## Mus musculus Solute carrier family 22 member 18 (Slc67a1) [Q78KK3]

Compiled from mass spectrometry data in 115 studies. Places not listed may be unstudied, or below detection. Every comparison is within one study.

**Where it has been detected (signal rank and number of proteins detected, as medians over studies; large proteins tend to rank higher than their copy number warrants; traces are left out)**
- intestinal epithelial cells; rank 1200 of 7300 (1 study)
- intestinal villus; rank 490 of 1000 (1 study)
- hepatocytes; rank 1300 of 6600 (3 studies, 1000 to 2500)
- kidney; rank 1200 of 4800 (24 studies, middle half 730 to 1500)
- kidney tubules; rank 1500 of 6100 (2 studies, 1400 to 1600)
- liver-recruited macrophages; rank 1500 of 4600 (1 study)
- proximal colon; rank 1800 of 5900 (1 study)
- intestine; rank 1700 of 5300 (2 studies, 1500 to 1900)
- liver; rank 1700 of 5300 (56 studies, middle half 1400 to 2300)
- gastric epithelial cells; rank 1700 of 4400 (1 study)
- glomerulus; rank 1800 of 4200 (3 studies, 1500 to 2100)
- jejunum; rank 2400 of 7600 (2 studies, 2000 to 2900)
- colon epithelium (Mus musculus with Citrobacter rodentium); rank 2300 of 6300 (1 study)
- colon; rank 1800 of 3900 (5 studies, 1600 to 3900)
- small intestine epithelium; rank 1900 of 4200 (2 studies, 1900 to 2000)
- ileum; rank 2400 of 6100 (1 study)
- stomach; rank 2700 of 7700 (3 studies, 2700 to 4900)
- colon epithelial cells; rank 2500 of 5800 (4 studies, 810 to 3800)
- distal colon; rank 2600 of 6000 (1 study)
- large intestine; rank 3100 of 7300 (1 study)
- intestinal organoids; rank 2800 of 5300 (2 studies, 2600 to 3000)
- small intestine; rank 3200 of 6900 (1 study)
- cecum; rank 2600 of 4200 (1 study)
- circle of Willis; rank 2600 of 4000 (1 study)
- kidney glomerulus; rank 4200 of 8800 (1 study)
- glomeruli; rank 4600 of 9700 (1 study)
- pancreatic cancer organoids; rank 3400 of 5100 (1 study)
- brain endothelial cells; rank 4800 of 7200 (1 study)
- pancreatic cancer cells; rank 4800 of 7100 (1 study)

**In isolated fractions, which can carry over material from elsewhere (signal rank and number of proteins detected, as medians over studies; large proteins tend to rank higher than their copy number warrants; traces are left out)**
- kidney, extracted fraction; rank 560 of 2300 (1 study)
- liver, mitochondria; rank 640 of 2700 (1 study)
- liver, cytoplasm; rank 2000 of 6600 (1 study)

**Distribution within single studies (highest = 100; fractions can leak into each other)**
- kidney 100
- kidney 100, liver 33, brain 9
- kidney 100, liver 68, stomach 62, small intestine 52, down to subcutaneous white adipose tissue 14

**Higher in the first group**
- Compound 27 Elovl1 inhibitor (7 days) vs vehicle — membrane fraction of bone marrow cells from INR leukemic mice co-cultured with bone marrow endothelial cells — 1.7x (n=3)
- 24 h starvation vs untreated — cultured Kras-driven mouse cancer cells (PMXS vector control line) — 1.5x (n=3)
- differentiated enterocyte-like state (Wnt inhibition with IWP-2) vs crypt-like state (Wnt stimulation with CHIR99021) — mini-gut organoids grown from mouse Lgr5+ intestinal stem cells in Matrigel — 2.7x (n=3)
- differentiated (Wnt inhibition, IWP-2) vs crypt-like (Wnt stimulation, CHIR99021) — mini-gut organoids grown in Matrigel from mouse Lgr5+ intestinal stem cells — 2.8x (n=3)
- 4 weeks vs 1 week of age — kidney of C57BL/6J mice — 7.6x (n=10)
- hepatocyte-specific Atg7 knockout vs control — cytoplasmic fraction of livers from 3-month-old C57BL/6 mice — 2.1x
- 24 h 2D culture of primary hepatocytes vs whole liver — primary hepatocytes isolated from liver of adult male C57BL/6NTac mice and 2D-cultured vs liver of adult male C57BL/6NTac mice — quantified only in Cultured 24 h (n=8)
- dietary restriction vs ad libitum feeding — small intestinal crypts of young mice — 1.8x (n=4)

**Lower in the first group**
- 48 h vs 0 h — mouse embryonic stem cell-derived gastruloids — quantified only in 0 h (n=3)
- 72 h vs 0 h — mouse embryonic stem cell-derived gastruloids — quantified only in 0 h (n=3)
- 96 h vs 0 h — mouse embryonic stem cell-derived gastruloids — quantified only in 0 h (n=3)
- 120 h vs 0 h — mouse embryonic stem cell-derived gastruloids — quantified only in 0 h (n=3)
- unilateral ureteral obstruction vs sham operation — kidney of adult mice — 10x (n=5)
- Apc/Smad4 intestinal cancer cachexia vs wild-type littermates, females — liver of C57BL/6N-background mice — 1.3x (n=2)
- liver-specific Lonp1 knockout vs wild type — liver of mice — 2.1x (n=3)
- treated vs untreated — proximal colon of mice — 1.6x (n=8)

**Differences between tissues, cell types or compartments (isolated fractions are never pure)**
- kidney vs brain — Mus musculus — 11x higher (n=2)
- kidney vs liver, ZT10 — Mus musculus nuclear extract — 2.9x higher (n=3)
- lobule layer 8 vs lobule layer 1 — hepatocytes sorted by CD73 and E-cadherin from mouse liver — 1.5x lower (n=5)
- liver vs brain — Mus musculus — 3.7x higher (n=2)